Os09g0539100 (3-dehydroquinate synthase), Oryza sativa

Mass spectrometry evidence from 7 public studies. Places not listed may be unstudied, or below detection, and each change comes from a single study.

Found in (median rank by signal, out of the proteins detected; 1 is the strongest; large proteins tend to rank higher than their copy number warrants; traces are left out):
• leaf	no. 740 of 7700 (4 studies, 580 to 970)
• seedling	no. 1000 of 4200 (1 study)
• seed	no. 1300 of 6000 (1 study)
• cultured cells	no. 900 of 1900 (1 study)
• shoot	no. 1500 of 4300 (1 study)
• shoot (Oryza sativa with Rhizoctonia solani)	no. 1500 of 4300 (1 study)

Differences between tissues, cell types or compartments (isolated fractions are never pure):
• Oryza sativa | seed vs leaf | 1.6× lower (n=3)